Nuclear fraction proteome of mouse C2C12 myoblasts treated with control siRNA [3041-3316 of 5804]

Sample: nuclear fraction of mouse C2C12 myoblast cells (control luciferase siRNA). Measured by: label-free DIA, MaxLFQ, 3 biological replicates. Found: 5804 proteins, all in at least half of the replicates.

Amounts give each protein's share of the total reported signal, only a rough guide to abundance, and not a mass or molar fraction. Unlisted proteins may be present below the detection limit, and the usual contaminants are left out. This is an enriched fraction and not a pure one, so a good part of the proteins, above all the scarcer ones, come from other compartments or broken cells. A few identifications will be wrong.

Twf2 (Twinfilin-2)  29 ppm
Tmem160 (Transmembrane protein 160)  29 ppm
Dsn1 (Kinetochore-associated protein DSN1 homolog)  29 ppm
Baiap2l1 (BAR/IMD domain-containing adapter protein 2-like 1)  29 ppm
Snrpc (U1 small nuclear ribonucleoprotein C)  29 ppm
Bcat1 (Branched-chain-amino-acid aminotransferase, cytosolic)  29 ppm
Rpl22l1 (Ribosomal protein eL22-like 1)  29 ppm
Ccdc50 (Coiled-coil domain-containing protein 50)  29 ppm
Six4 (Homeobox protein SIX4)  29 ppm
Rsrc1 (Serine/Arginine-related protein 53)  29 ppm
Tmem201 (Transmembrane protein 201)  29 ppm
Pcgf6 (Polycomb group RING finger protein 6)  29 ppm
Zfp110 (Zinc finger protein 110)  29 ppm
Wdr76 (WD repeat-containing protein 76)  29 ppm
Zfp809 (Zinc finger protein 809)  29 ppm
Cybc1 (Cytochrome b-245 chaperone 1)  29 ppm
Man2a2 (Alpha-mannosidase 2x)  29 ppm
Ap3b1 (AP-3 complex subunit beta-1)  29 ppm
Numbl (Numb-like protein)  29 ppm
Glo1 (Lactoylglutathione lyase)  29 ppm
Nuf2 (Kinetochore protein Nuf2)  29 ppm
Fech (Ferrochelatase, mitochondrial)  29 ppm
Marf1 (Meiosis regulator and mRNA stability factor 1)  29 ppm
Zbtb4 (Zinc finger and BTB domain-containing protein 4)  29 ppm
Crip1 (Cysteine-rich protein 1)  29 ppm
Gaa (Lysosomal alpha-glucosidase)  29 ppm
Nomo1 (BOS complex subunit NOMO1)  29 ppm
Sdcbp (Syntenin-1)  29 ppm
Nosip (Nitric oxide synthase-interacting protein)  29 ppm
Atp5f1e (ATP synthase F(1) complex subunit epsilon, mitochondrial)  29 ppm
Skp1 (S-phase kinase-associated protein 1)  29 ppm
Reep5 (Receptor expression-enhancing protein 5)  29 ppm
Umps (Uridine 5'-monophosphate synthase)  28 ppm
Atxn7l3 (Ataxin-7-like protein 3)  28 ppm
Rnpep (Aminopeptidase B)  28 ppm
Cc2d1a (Coiled-coil and C2 domain-containing protein 1A)  28 ppm
Mark3 (MAP/microtubule affinity-regulating kinase 3)  28 ppm
Jak1 (Tyrosine-protein kinase JAK1)  28 ppm
Ccdc22 (Coiled-coil domain-containing protein 22)  28 ppm
Rbx1 (E3 ubiquitin-protein ligase RBX1)  28 ppm
Zfp36l2 (mRNA decay activator protein ZFP36L2)  28 ppm
Itch (E3 ubiquitin-protein ligase Itchy)  28 ppm
Eif2b5 (Translation initiation factor eIF2B subunit epsilon)  28 ppm
Asxl1 (Polycomb group protein ASXL1)  28 ppm
Farp2 (FERM, ARHGEF and pleckstrin domain-containing protein 2)  28 ppm
Uchl3 (Ubiquitin carboxyl-terminal hydrolase isozyme L3)  28 ppm
Ppm1g (Protein phosphatase 1G)  28 ppm
Pigo (GPI ethanolamine phosphate transferase 3, catalytic subunit)  28 ppm
Nedd4l (E3 ubiquitin-protein ligase NEDD4-like)  28 ppm
Dlgap5 (Disks large-associated protein 5)  28 ppm
Cmss1 (Protein CMSS1)  28 ppm
Aida (Axin interactor, dorsalization-associated protein)  28 ppm
Echs1 (Enoyl-CoA hydratase, mitochondrial)  28 ppm
Bcorl1 (BCL-6 corepressor-like protein 1)  28 ppm
Msh2 (DNA mismatch repair protein Msh2)  28 ppm
Tppp3 (Tubulin polymerization-promoting protein family member 3)  28 ppm
Mrpl30 (Large ribosomal subunit protein uL30m)  28 ppm
Ctps2 (CTP synthase 2)  28 ppm
Elp1 (Elongator complex protein 1)  28 ppm
Kif16b (Kinesin-like protein KIF16B)  28 ppm
Cenpq (Centromere protein Q)  28 ppm
Zkscan3 (Zinc finger protein with KRAB and SCAN domains 3)  28 ppm
Nelfe (Negative elongation factor E)  28 ppm
Ak3 (GTP:AMP phosphotransferase AK3, mitochondrial)  28 ppm
Hdhd3 (Haloacid dehalogenase-like hydrolase domain-containing protein 3)  28 ppm
Ptdss2 (Phosphatidylserine synthase 2)  28 ppm
Gadd45gip1 (Large ribosomal subunit protein mL64)  28 ppm
Wdr77 (Methylosome protein WDR77)  28 ppm
Foxp1 (Forkhead box protein P1)  28 ppm
Chmp1a (Charged multivesicular body protein 1a)  28 ppm
Tomm34 (Mitochondrial import receptor subunit TOM34)  28 ppm
Ptpn12 (Tyrosine-protein phosphatase non-receptor type 12)  28 ppm
Acadm (Medium-chain specific acyl-CoA dehydrogenase, mitochondrial)  28 ppm
Nipsnap2 (Protein NipSnap homolog 2)  28 ppm
Arhgap10 (Rho GTPase-activating protein 10)  28 ppm
Sting1 (Stimulator of interferon genes protein)  28 ppm
Cfdp1 (Craniofacial development protein 1)  28 ppm
Pdlim4 (PDZ and LIM domain protein 4)  28 ppm
Ppip5k2 (Inositol hexakisphosphate and diphosphoinositol-pentakisphosphate kinase 2)  28 ppm
Rap2a (Ras-related protein Rap-2a)  28 ppm
Prpf38b (Pre-mRNA-splicing factor 38B)  28 ppm
Stmn1 (Stathmin)  28 ppm
Ldb1 (LIM domain-binding protein 1)  28 ppm
Kirrel1 (Kin of IRRE-like protein 1)  28 ppm
Ppp1r7 (Protein phosphatase 1 regulatory subunit 7)  28 ppm
Rpp14 (Ribonuclease P protein subunit p14)  28 ppm
Zcchc9 (Zinc finger CCHC domain-containing protein 9)  28 ppm
Tcea3 (Transcription elongation factor A protein 3)  28 ppm
Hectd1 (E3 ubiquitin-protein ligase HECTD1)  28 ppm
Cnot3 (CCR4-NOT transcription complex subunit 3)  28 ppm
Rnf170 (E3 ubiquitin-protein ligase RNF170)  28 ppm
Fundc2 (FUN14 domain-containing protein 2)  27 ppm
Hoxc10 (Homeobox protein Hox-C10)  27 ppm
Zfp91 (E3 ubiquitin-protein ligase ZFP91)  27 ppm
Psap (Prosaposin)  27 ppm
Htra1 (Serine protease HTRA1)  27 ppm
Mrpl48 (Large ribosomal subunit protein mL48)  27 ppm
Usp36 (Ubiquitin carboxyl-terminal hydrolase 36)  27 ppm
Map1s (Microtubule-associated protein 1S)  27 ppm
Prkdc (DNA-dependent protein kinase catalytic subunit)  27 ppm
Smarca2 (SWI/SNF-related matrix-associated actin-dependent regulator of chromatin subfamily A member 2)  27 ppm
Trpv2 (Transient receptor potential cation channel subfamily V member 2)  27 ppm
Dus3l (tRNA-dihydrouridine(47) synthase [NAD(P)(+)]-like)  27 ppm
Galk1 (Galactokinase)  27 ppm
Ecsit (Evolutionarily conserved signaling intermediate in Toll pathway, mitochondrial)  27 ppm
Ppp4r3b (Serine/threonine-protein phosphatase 4 regulatory subunit 3B)  27 ppm
Sri (Sorcin)  27 ppm
Ckap2l (Cytoskeleton-associated protein 2-like)  27 ppm
Clock (Circadian locomoter output cycles protein kaput)  27 ppm
Spout1 (28S rRNA (uridine-N(3))-methyltransferase)  27 ppm
Zbtb17 (Zinc finger and BTB domain-containing protein 17)  27 ppm
Anln (Anillin)  27 ppm
Emb (Embigin)  27 ppm
Sugp1 (SURP and G-patch domain-containing protein 1)  27 ppm
Ube2m (NEDD8-conjugating enzyme Ubc12)  27 ppm
Ube2s (Ubiquitin-conjugating enzyme E2 S)  27 ppm
Eri1 (3'-5' exoribonuclease 1)  27 ppm
Supt20h (Transcription factor SPT20 homolog)  27 ppm
Glod4 (Glyoxalase domain-containing protein 4)  27 ppm
Fkbp3 (Peptidyl-prolyl cis-trans isomerase FKBP3)  27 ppm
Uggt2 (UDP-glucose glycoprotein glucosyltransferase 2)  27 ppm
Jcad (Junctional cadherin 5-associated protein)  27 ppm
Polrmt (DNA-directed RNA polymerase, mitochondrial)  27 ppm
Gemin5 (Gem-associated protein 5)  27 ppm
Ckb (Creatine kinase B-type)  27 ppm
Ints6l (Integrator complex subunit 6-like)  27 ppm
Rrm1 (Ribonucleoside-diphosphate reductase large subunit)  27 ppm
Adprh (ADP-ribosylhydrolase ARH1)  27 ppm
Map4k4 (Mitogen-activated protein kinase kinase kinase kinase 4)  27 ppm
Taok1 (Serine/threonine-protein kinase TAO1)  27 ppm
Ccdc97 (Coiled-coil domain-containing protein 97)  27 ppm
Nt5e (5'-nucleotidase)  27 ppm
Zfp111 (Zfp111 protein)  27 ppm
Sh3bgrl (Adapter Sh3bgrl)  27 ppm
Rnaseh2a (Ribonuclease H2 subunit A)  27 ppm
Cry1 (Cryptochrome-1)  27 ppm
Ndufb8 (NADH dehydrogenase [ubiquinone] 1 beta subcomplex subunit 8, mitochondrial)  27 ppm
P2rx4 (P2X purinoceptor 4)  27 ppm
Stxbp1 (Syntaxin-binding protein 1)  27 ppm
Blzf1 (Golgin-45)  27 ppm
Chmp4b (Charged multivesicular body protein 4b)  27 ppm
Dnm1l (Dynamin-1-like protein)  27 ppm
Znf260 (Zinc finger protein 260)  27 ppm
Hmgxb4 (HMG box domain-containing 4)  27 ppm
Cd14 (Monocyte differentiation antigen CD14)  27 ppm
Ube2k (Ubiquitin-conjugating enzyme E2 K)  27 ppm
Prkcsh (Glucosidase 2 subunit beta)  27 ppm
Hspa13 (Heat shock 70 kDa protein 13)  27 ppm
Sucla2 (Succinate--CoA ligase [ADP-forming] subunit beta, mitochondrial)  26 ppm
Custos (Protein CUSTOS)  26 ppm
Eif4e2 (Eukaryotic translation initiation factor 4E type 2)  26 ppm
Tacc1 (Transforming acidic coiled-coil-containing protein 1)  26 ppm
Kmt2e (Inactive histone-lysine N-methyltransferase 2E)  26 ppm
Zmynd11 (Zinc finger MYND domain-containing protein 11)  26 ppm
Mmtag2 (Multiple myeloma tumor-associated protein 2 homolog)  26 ppm
Filip1l (Filamin A-interacting protein 1-like)  26 ppm
Tnni1 (Troponin I, slow skeletal muscle)  26 ppm
Arl15 (ADP-ribosylation factor-like protein 15)  26 ppm
Nav1 (Neuron navigator 1)  26 ppm
Lin9 (Protein lin-9 homolog)  26 ppm
Tspan6 (Tetraspanin-6)  26 ppm
Gja1 (Gap junction alpha-1 protein)  26 ppm
Grb2 (Growth factor receptor-bound protein 2)  26 ppm
Aptx (Aprataxin)  26 ppm
Asah1 (Acid ceramidase)  26 ppm
Naa50 (N-alpha-acetyltransferase 50)  26 ppm
Scai (Protein SCAI)  26 ppm
Patl1 (Protein PAT1 homolog 1)  26 ppm
Lpcat1 (Lysophosphatidylcholine acyltransferase 1)  26 ppm
Gnpda1 (Glucosamine-6-phosphate deaminase 1)  26 ppm
Q6PIU9 (Uncharacterized protein FLJ45252 homolog)  26 ppm
Prkrip1 (PRKR-interacting protein 1)  26 ppm
Isyna1 (Inositol-3-phosphate synthase 1)  26 ppm
Nek7 (Serine/threonine-protein kinase Nek7)  26 ppm
Kifc5b (Kinesin-like protein)  26 ppm
Gpt2 (Alanine aminotransferase 2)  26 ppm
Srp54 (Signal recognition particle subunit SRP54)  26 ppm
Rab27b (Ras-related protein Rab-27B)  26 ppm
Fance (Fanconi anemia, complementation group E)  26 ppm
Trim32 (E3 ubiquitin-protein ligase TRIM32)  26 ppm
Stk16 (Serine/threonine-protein kinase 16)  26 ppm
Egr3 (Early growth response protein 3)  26 ppm
Wdr70 (WD repeat-containing protein 70)  26 ppm
Map2 (Microtubule-associated protein 2)  26 ppm
Snx1 (Sorting nexin-1)  26 ppm
Sbds (Ribosome maturation protein SBDS)  26 ppm
Arhgef11 (Rho guanine nucleotide exchange factor (GEF) 11)  26 ppm
Zmym3 (Zinc finger MYM-type protein 3)  26 ppm
Tsr1 (Pre-rRNA-processing protein TSR1 homolog)  26 ppm
Cpd (Carboxypeptidase D)  26 ppm
Srp72 (Signal recognition particle subunit SRP72)  26 ppm
Mrps5 (Small ribosomal subunit protein uS5m)  26 ppm
Katna1 (Katanin p60 ATPase-containing subunit A1)  26 ppm
Vps16 (Vacuolar protein sorting-associated protein 16 homolog)  26 ppm
Brcc3 (Lys-63-specific deubiquitinase BRCC36)  26 ppm
Mospd1 (Motile sperm domain-containing protein 1)  26 ppm
Thyn1 (Thymocyte nuclear protein 1)  26 ppm
Unc45a (Protein unc-45 homolog A)  26 ppm
Psmd9 (26S proteasome non-ATPase regulatory subunit 9)  26 ppm
Arfgap3 (ADP-ribosylation factor GTPase-activating protein 3)  26 ppm
Tars3 (Threonine--tRNA ligase 2, cytoplasmic)  26 ppm
Stx8 (Syntaxin-8)  26 ppm
Snx12 (Sorting nexin-12)  26 ppm
Scd1 (Acyl-CoA desaturase 1)  26 ppm
Znf574 (Zinc finger protein 574)  26 ppm
Abcc5 (ATP-binding cassette sub-family C member 5)  26 ppm
Myod1 (Myoblast determination protein 1)  26 ppm
Strn4 (Striatin-4)  26 ppm
Slc30a7 (Zinc transporter 7)  26 ppm
Coa7 (Cytochrome c oxidase assembly factor 7)  26 ppm
Gtf2b (Transcription initiation factor IIB)  26 ppm
Abce1 (ATP-binding cassette sub-family E member 1)  26 ppm
Jade1 (Protein Jade-1)  26 ppm
Sqor (Sulfide:quinone oxidoreductase, mitochondrial)  26 ppm
Gzf1 (GDNF-inducible zinc finger protein 1)  26 ppm
Plekhh2 (Pleckstrin homology domain-containing family H member 2)  26 ppm
Mrpl14 (Large ribosomal subunit protein uL14m)  26 ppm
Usp15 (Ubiquitin carboxyl-terminal hydrolase 15)  26 ppm
Pde2a (cGMP-dependent 3',5'-cyclic phosphodiesterase)  25 ppm
Sacm1l (Phosphatidylinositol-3-phosphatase SAC1)  25 ppm
Pkd2 (Polycystin-2)  25 ppm
Nipsnap1 (Protein NipSnap homolog 1)  25 ppm
Nol8 (Nucleolar protein 8)  25 ppm
Fbxo11 (F-box only protein 11)  25 ppm
Arpc5l (Actin-related protein 2/3 complex subunit 5-like protein)  25 ppm
Ell (RNA polymerase II elongation factor ELL)  25 ppm
Tbc1d31 (TBC1 domain family member 31)  25 ppm
Gtf2e1 (General transcription factor IIE subunit 1)  25 ppm
Ppp3cb (Serine/threonine-protein phosphatase 2B catalytic subunit beta isoform)  25 ppm
Znf346 (Zinc finger protein 346)  25 ppm
Dzip1l (Cilium assembly protein DZIP1L)  25 ppm
Cul5 (Cullin-5)  25 ppm
Dnajc13 (DnaJ heat shock protein family (Hsp40) member C13)  25 ppm
Pibf1 (Progesterone immunomodulatory-binding factor 1)  25 ppm
Zbtb41 (Zinc finger and BTB domain-containing protein 41)  25 ppm
Notch2 (Neurogenic locus notch homolog protein 2)  25 ppm
Ube3a (Ubiquitin-protein ligase E3A)  25 ppm
Cdkal1 (Threonylcarbamoyladenosine tRNA methylthiotransferase)  25 ppm
Akap8l (A-kinase anchor protein 8-like)  25 ppm
Zfp532 (Zinc finger protein 532)  25 ppm
Ero1a (ERO1-like protein alpha)  25 ppm
Daam1 (Disheveled-associated activator of morphogenesis 1)  25 ppm
Klf13 (Krueppel-like factor 13)  25 ppm
Timm29 (Mitochondrial import inner membrane translocase subunit Tim29)  25 ppm
Cit (Citron Rho-interacting kinase)  25 ppm
DSCC1 (Sister chromatid cohesion protein DCC1)  25 ppm
Cdk8 (Cyclin-dependent kinase 8)  25 ppm
Dnase1l1 (Deoxyribonuclease-1-like 1)  25 ppm
Wasf2 (Actin-binding protein WASF2)  25 ppm
Pde4dip (Myomegalin)  25 ppm
Zbtb45 (Zinc finger and BTB domain-containing protein 45)  25 ppm
Pccb (Propionyl-CoA carboxylase beta chain, mitochondrial)  25 ppm
Msh6 (DNA mismatch repair protein Msh6)  25 ppm
Eapp (E2F-associated phosphoprotein)  25 ppm
Ice1 (Little elongation complex subunit 1)  25 ppm
Ndufaf3 (NADH dehydrogenase [ubiquinone] 1 alpha subcomplex assembly factor 3)  25 ppm
Cnot7 (CCR4-NOT transcription complex subunit 7)  25 ppm
Tm9sf2 (Transmembrane 9 superfamily member 2)  25 ppm
Triobp (TRIO and F-actin-binding protein)  25 ppm
Lrch4 (Leucine-rich repeat and calponin homology domain-containing protein 4)  25 ppm
Erbin (Erbin)  25 ppm
Irgm1 (Immunity-related GTPase family M protein 1)  25 ppm
Washc5 (WASH complex subunit 5)  25 ppm
Selenof (Selenoprotein F)  25 ppm
Spen (Msx2-interacting protein)  25 ppm
Ctsz (Cathepsin Z)  25 ppm
Cenpt (Centromere protein T)  25 ppm
Twnk (Twinkle mtDNA helicase)  25 ppm
Prss23 (Serine protease 23)  25 ppm
Memo1 (Protein MEMO1)  25 ppm
Eif2b4 (Translation initiation factor eIF2B subunit delta)  25 ppm
Cp (Ceruloplasmin)  25 ppm
Carm1 (Histone-arginine methyltransferase CARM1)  25 ppm
Phospho1 (Phosphoethanolamine/phosphocholine phosphatase)  25 ppm
Lap3 (Cytosol aminopeptidase)  25 ppm
Rtf1 (RNA polymerase-associated protein RTF1 homolog)  25 ppm